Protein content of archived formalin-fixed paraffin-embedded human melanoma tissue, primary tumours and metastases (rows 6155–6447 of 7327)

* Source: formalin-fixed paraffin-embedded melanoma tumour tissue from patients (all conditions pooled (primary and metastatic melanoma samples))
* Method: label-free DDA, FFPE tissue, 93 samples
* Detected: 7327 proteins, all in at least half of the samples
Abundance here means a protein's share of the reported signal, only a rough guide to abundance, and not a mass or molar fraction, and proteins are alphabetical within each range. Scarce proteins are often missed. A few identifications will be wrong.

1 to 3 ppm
* ABI2 – Abl interactor 2
* ACP6 – Lysophosphatidic acid phosphatase type 6
* ACTG1 – Actin, cytoplasmic 2
* ADAM17 – Disintegrin and metalloproteinase domain-containing protein 17
* ADAMTS4 – A disintegrin and metalloproteinase with thrombospondin motifs 4
* AFAP1 – Actin filament-associated protein 1
* AGO3 – Protein argonaute-3
* AHR – Aryl hydrocarbon receptor
* AK6 – Adenylate kinase isoenzyme 6
* ALG3 – Dol-P-Man:Man(5)GlcNAc(2)-PP-Dol alpha-1,3-mannosyltransferase
* ANKS1B – Ankyrin repeat and sterile alpha motif domain-containing protein 1B
* AP1M2 – AP-1 complex subunit mu-2
* AP5S1 – AP-5 complex subunit sigma-1
* ARFIP2 – Arfaptin-2
* ARHGAP29 – Rho GTPase-activating protein 29
* ARHGEF10L – Rho guanine nucleotide exchange factor 10-like protein
* ARID4A – AT-rich interactive domain-containing protein 4A
* ARMH3 – Armadillo-like helical domain-containing protein 3
* ATG5 – Autophagy protein 5
* ATN1 – Atrophin-1
* ATP2A1 – Sarcoplasmic/endoplasmic reticulum calcium ATPase 1
* ATP9A – Probable phospholipid-transporting ATPase IIA
* AVEN – Cell death regulator Aven
* BCAR1 – Breast cancer anti-estrogen resistance protein 1
* BCAS3 – BCAS3 microtubule associated cell migration factor
* BCL7C – B-cell CLL/lymphoma 7 protein family member C
* BMI1 – Polycomb complex protein BMI-1
* BMP2K – BMP-2-inducible protein kinase
* BNIPL – Bcl-2/adenovirus E1B 19 kDa-interacting protein 2-like protein
* BRI3 – Membrane protein BRI3
* C1QTNF3 – Complement C1q tumor necrosis factor-related protein 3
* CA4 – Carbonic anhydrase 4
* CALHM6 – Calcium homeostasis modulator protein 6
* CAMSAP2 – Calmodulin-regulated spectrin-associated protein 2
* CASQ1 – Calsequestrin-1
* CCDC169 – Coiled-coil domain-containing protein 169
* CCDC80 – Coiled-coil domain-containing protein 80
* CCL18 – C-C motif chemokine 18
* CD247 – T-cell surface glycoprotein CD3 zeta chain
* CDC42BPA – Serine/threonine-protein kinase MRCK alpha
* CDH2 – Cadherin-2
* CDH3 – Cadherin-3
* CDKN1B – Cyclin-dependent kinase inhibitor 1B
* CEP57L1 – Centrosomal protein CEP57L1
* CFAP53 – Cilia- and flagella-associated protein 53
* CFHR5 – Complement factor H-related protein 5
* CFP – Properdin
* CHCHD4 – Mitochondrial intermembrane space import and assembly protein 40
* CHSY1 – Chondroitin sulfate synthase 1
* CLASRP – CLK4-associating serine/arginine rich protein
* CLSTN1 – Calsyntenin-1
* CMC2 – COX assembly mitochondrial protein 2 homolog
* COIL – Coilin
* COL21A1 – Collagen alpha-1(XXI) chain
* COL28A1 – Collagen alpha-1(XXVIII) chain
* COQ3 – Ubiquinone biosynthesis O-methyltransferase, mitochondrial
* COQ7 – NADPH-dependent 3-demethoxyubiquinone 3-hydroxylase, mitochondrial
* COQ8B – Atypical kinase COQ8B, mitochondrial
* CRBN – Protein cereblon
* CRTC2 – CREB-regulated transcription coactivator 2
* CSF1R – Macrophage colony-stimulating factor 1 receptor
* CSNK1G1 – Casein kinase I isoform gamma-1
* CST7 – Cystatin-F
* CT45A6 – Cancer/testis antigen family 45 member A6
* CTNNA2 – Catenin alpha-2
* CYHR1 – Cysteine and histidine-rich protein 1
* DCAF11 – DDB1- and CUL4-associated factor 11
* DCP1A – mRNA-decapping enzyme 1A
* DEFB4A – Defensin beta 4A
* DENND1A – DENN domain-containing protein 1A
* DENND1B – DENN domain-containing protein 1B
* DENND2D – DENN domain-containing protein 2D
* DERL3 – Derlin-3
* DNAJC30 – DnaJ homolog subfamily C member 30, mitochondrial
* DNTTIP1 – Deoxynucleotidyltransferase terminal-interacting protein 1
* DPH2 – 2-(3-amino-3-carboxypropyl)histidine synthase subunit 2
* DPH6 – Diphthine--ammonia ligase
* DSG4 – Desmoglein-4
* DSN1 – Kinetochore-associated protein DSN1 homolog
* DVL2 – Segment polarity protein dishevelled homolog DVL-2
* EFNB1 – Ephrin-B1
* EHMT2 – Histone-lysine N-methyltransferase EHMT2
* EIF1AX – Eukaryotic translation initiation factor 1A, X-chromosomal
* EMP3 – Epithelial membrane protein 3
* EPHA5 – Ephrin type-A receptor 5
* FAM151A – Protein FAM151A
* FAS – Tumor necrosis factor receptor superfamily member 6
* FASTKD2 – FAST kinase domain-containing protein 2, mitochondrial
* FASTKD3 – FAST kinase domain-containing protein 3, mitochondrial
* FBXO17 – F-box only protein 17
* FBXO4 – F-box only protein 4
* FCER2 – Low affinity immunoglobulin epsilon Fc receptor
* FCHSD2 – F-BAR and double SH3 domains protein 2
* FER – Tyrosine-protein kinase Fer
* FER1L4 – Fer-1-like protein 4
* FRMD4A – FERM domain-containing protein 4A
* GAGE4 – G antigen 4
* GALNT16 – Polypeptide N-acetylgalactosaminyltransferase 16
* GDE1 – Glycerophosphodiester phosphodiesterase 1
* GGACT – Gamma-glutamylaminecyclotransferase
* GLCE – D-glucuronyl C5-epimerase
* GLMP – Glycosylated lysosomal membrane protein
* GNA12 – Guanine nucleotide-binding protein subunit alpha-12
* GOLT1B – Vesicle transport protein GOT1B
* GPAT3 – Glycerol-3-phosphate acyltransferase 3
* GPR107 – Protein GPR107
* GPR180 – Integral membrane protein GPR180
* GTPBP10 – GTP-binding protein 10
* GTPBP2 – GTP-binding protein 2
* GYPC – Glycophorin-C
* HAPLN3 – Hyaluronan and proteoglycan link protein 3
* HAUS1 – HAUS augmin-like complex subunit 1
* HBG2 – Hemoglobin subunit gamma-2
* HBQ1 – Hemoglobin subunit theta-1
* HBZ – Hemoglobin subunit zeta
* HEATR5A – HEAT repeat-containing protein 5A
* HGFAC – Hepatocyte growth factor activator serine protease
* HLA-DMA – HLA class II histocompatibility antigen, DM alpha chain
* HPS5 – BLOC-2 complex member HPS5
* HSPA1L – Heat shock 70 kDa protein 1-like
* HYPK – Huntingtin-interacting protein K
* ICAM2 – Intercellular adhesion molecule 2
* IGFBP5 – Insulin-like growth factor-binding protein 5
* IGHV1-46 – Immunoglobulin heavy variable 1-46
* IGLV9-49 – Immunoglobulin lambda variable 9-49
* ING5 – Inhibitor of growth protein 5
* INSR – Insulin receptor
* IRF5 – Interferon regulatory factor 5
* IRS2 – Insulin receptor substrate 2
* JADE2 – E3 ubiquitin-protein ligase Jade-2
* KDM4B – Lysine-specific demethylase 4B
* KLHL22 – Kelch-like protein 22
* KLK14 – Kallikrein-14
* KMO – Kynurenine 3-monooxygenase
* KRT25 – Keratin, type I cytoskeletal 25
* LAMTOR5 – Ragulator complex protein LAMTOR5
* LDHD – Probable D-lactate dehydrogenase, mitochondrial
* LDLRAP1 – Low density lipoprotein receptor adapter protein 1
* LGSN – Lengsin
* LIG4 – DNA ligase 4
* LILRB5 – Leukocyte immunoglobulin-like receptor subfamily B member 5
* LIME1 – Lck-interacting transmembrane adapter 1
* LRWD1 – Leucine-rich repeat and WD repeat-containing protein 1
* MAN1C1 – Mannosyl-oligosaccharide 1,2-alpha-mannosidase IC
* MAN2A2 – Alpha-mannosidase 2x
* MAP3K20 – Mitogen-activated protein kinase kinase kinase 20
* MARCHF5 – E3 ubiquitin-protein ligase MARCHF5
* MATN4 – Matrilin-4
* MB – Myoglobin
* MED20 – Mediator of RNA polymerase II transcription subunit 20
* MEF2D – Myocyte-specific enhancer factor 2D
* METTL14 – N(6)-adenosine-methyltransferase non-catalytic subunit METTL14
* MID1 – E3 ubiquitin-protein ligase Midline-1
* MISP – Mitotic interactor and substrate of PLK1
* MOCS2 – Molybdopterin synthase catalytic subunit
* MPHOSPH8 – M-phase phosphoprotein 8
* MRM1 – rRNA methyltransferase 1, mitochondrial
* MRM2 – rRNA methyltransferase 2, mitochondrial
* MRPL54 – Large ribosomal subunit protein mL54
* MRPS18C – Small ribosomal subunit protein bS18m
* MTMR10 – Myotubularin-related protein 10
* MTSS2 – Protein MTSS 2
* MUC16 – Mucin-16
* MYO5B – Unconventional myosin-Vb
* MYOT – Myotilin
* NCS1 – Neuronal calcium sensor 1
* NDUFAF6 – NADH dehydrogenase (ubiquinone) complex I, assembly factor 6
* NEFH – Neurofilament heavy polypeptide
* NFATC1 – Nuclear factor of activated T-cells, cytoplasmic 1
* NMT2 – Glycylpeptide N-tetradecanoyltransferase 2
* NSMCE1 – Non-structural maintenance of chromosomes element 1 homolog
* PABPC3 – Polyadenylate-binding protein 3
* PABPC4L – Polyadenylate-binding protein 4-like
* PCBP4 – Poly(rC)-binding protein 4
* PCDHGC3 – Protocadherin gamma-C3
* PCMTD1 – Protein-L-isoaspartate O-methyltransferase domain-containing protein 1
* PDZD8 – PDZ domain-containing protein 8
* PEDS1 – Plasmanylethanolamine desaturase 1
* PEG10 – Retrotransposon-derived protein PEG10
* PEX5 – Peroxisomal targeting signal 1 receptor
* PFKFB1 – 6-phosphofructo-2-kinase/fructose-2,6-bisphosphatase 1
* PHACTR2 – Phosphatase and actin regulator 2
* PHACTR4 – Phosphatase and actin regulator 4
* PIGO – GPI ethanolamine phosphate transferase 3, catalytic subunit
* PITPNM2 – Membrane-associated phosphatidylinositol transfer protein 2
* PKP4 – Plakophilin-4
* PLAT – Tissue-type plasminogen activator
* PLD4 – 5'-3' exonuclease PLD4
* PLPP3 – Phospholipid phosphatase 3
* PNPO – Pyridoxine-5'-phosphate oxidase
* POLE3 – DNA polymerase epsilon subunit 3
* POLG – DNA polymerase subunit gamma-1
* POLR1G – DNA-directed RNA polymerase I subunit RPA34
* POLR2L – DNA-directed RNA polymerases I, II, and III subunit RPABC5
* POLR2M – DNA-directed RNA polymerase II subunit GRINL1A
* POMGNT1 – Protein O-linked-mannose beta-1,2-N-acetylglucosaminyltransferase 1
* POMGNT2 – Protein O-linked-mannose beta-1,4-N-acetylglucosaminyltransferase 2
* POP4 – Ribonuclease P protein subunit p29
* POP7 – Ribonuclease P protein subunit p20
* POU2F1 – POU domain, class 2, transcription factor 1
* PPIL2 – RING-type E3 ubiquitin-protein ligase PPIL2
* PPP2CB – Serine/threonine-protein phosphatase 2A catalytic subunit beta isoform
* PRIM2 – DNA primase large subunit
* PRKCH – Protein kinase C eta type
* PRTFDC1 – Phosphoribosyltransferase domain-containing protein 1
* PSME3IP1 – PSME3-interacting protein
* PUM1 – Pumilio homolog 1
* Q6ZSR9 – Uncharacterized protein FLJ45252
* RANBP6 – Ran-binding protein 6
* RAPGEF1 – Rap guanine nucleotide exchange factor 1
* RBM45 – RNA-binding protein 45
* RBM47 – RNA-binding protein 47
* REEP4 – Receptor expression-enhancing protein 4
* RHBDD2 – Rhomboid domain-containing protein 2
* RHOF – Rho-related GTP-binding protein RhoF
* RHOH – Rho-related GTP-binding protein RhoH
* RIOX2 – Ribosomal oxygenase 2
* RNF170 – E3 ubiquitin-protein ligase RNF170
* RNF185 – E3 ubiquitin-protein ligase RNF185
* RNF25 – E3 ubiquitin-protein ligase RNF25
* RPL26L1 – Ribosomal protein uL24-like
* RPP14 – Ribonuclease P protein subunit p14
* RPP25 – Ribonuclease P protein subunit p25
* RPP38 – Ribonuclease P protein subunit p38
* RPS19BP1 – Active regulator of SIRT1
* RTL1 – Retrotransposon-like protein 1
* RTL8C – Retrotransposon Gag-like protein 8C
* S100A3 – Protein S100-A3
* SAP30BP – SAP30-binding protein
* SDHD – Succinate dehydrogenase [ubiquinone] cytochrome b small subunit, mitochondrial
* SEC14L1 – SEC14-like protein 1
* SELL – L-selectin
* SENP8 – Sentrin-specific protease 8
* SGK3 – Serine/threonine-protein kinase Sgk3
* SGTB – Small glutamine-rich tetratricopeptide repeat-containing protein beta
* SH2D1A – SH2 domain-containing protein 1A
* SIGIRR – Single Ig IL-1-related receptor
* SLC25A15 – Mitochondrial ornithine transporter 1
* SLC25A16 – Solute carrier family 25 member 16
* SLC30A6 – Zinc transporter 6
* SLC35A4 – SLC35A4 upstream open reading frame protein
* SLC38A10 – Solute carrier family 38 member 10
* SLC43A2 – Large neutral amino acids transporter small subunit 4
* SLC4A4 – Electrogenic sodium bicarbonate cotransporter 1
* SLC66A3 – Solute carrier family 66 member 3
* SLC9A9 – Sodium/hydrogen exchanger 9
* SMG6 – Telomerase-binding protein EST1A
* SMG9 – Nonsense-mediated mRNA decay factor SMG9
* SNX7 – Sorting nexin-7
* SOX9 – Transcription factor SOX-9
* SP1 – Transcription factor Sp1
* SPIN1 – Spindlin-1
* SPINT1 – Kunitz-type protease inhibitor 1
* SRD5A1 – 3-oxo-5-alpha-steroid 4-dehydrogenase 1
* SSU72 – RNA polymerase II subunit A C-terminal domain phosphatase SSU72
* STAT4 – Signal transducer and activator of transcription 4
* SUGP1 – SURP and G-patch domain-containing protein 1
* TAOK1 – Serine/threonine-protein kinase TAO1
* TCF7L2 – Transcription factor 7-like 2
* TDRKH – Tudor and KH domain-containing protein
* THAP11 – THAP domain-containing protein 11
* TIMM8B – Mitochondrial import inner membrane translocase subunit Tim8 B
* TK1 – Thymidine kinase, cytosolic
* TLR2 – Toll-like receptor 2
* TMBIM1 – Protein lifeguard 3
* TMEM256 – Transmembrane protein 256
* TMEM9 – Proton-transporting V-type ATPase complex assembly regulator TMEM9
* TMEM94 – Transmembrane protein 94
* TMPPE – Transmembrane protein with metallophosphoesterase domain
* TNNI3K – Serine/threonine-protein kinase TNNI3K
* TPRKB – EKC/KEOPS complex subunit TPRKB
* TSEN34 – tRNA-splicing endonuclease subunit Sen34
* TTYH2 – Protein tweety homolog 2
* TUBGCP4 – Gamma-tubulin complex component 4
* TYMS – Thymidylate synthase
* UBAC2 – Ubiquitin-associated domain-containing protein 2
* UBAP2 – Ubiquitin-associated protein 2
* UBE2J1 – Ubiquitin-conjugating enzyme E2 J1
* UNC93B1 – Protein unc-93 homolog B1
* UQCRFS1P1 – Putative cytochrome b-c1 complex subunit Rieske-like protein 1
* USP32 – Ubiquitin carboxyl-terminal hydrolase 32
* UTS2B – Urotensin-2B
* WDR87 – WD repeat-containing protein 87
* YIPF5 – Protein YIPF5
* ZC3H13 – Zinc finger CCCH domain-containing protein 13
* ZCCHC17 – Zinc finger CCHC domain-containing protein 17
* ZCCHC3 – Zinc finger CCHC domain-containing protein 3
* ZDHHC5 – Palmitoyltransferase ZDHHC5
* ZFYVE1 – Zinc finger FYVE domain-containing protein 1
* ZNF132 – Zinc finger protein 132
* ZNF24 – Zinc finger protein 24
* ZNF414 – Zinc finger protein 414
* ZNFX1 – NFX1-type zinc finger-containing protein 1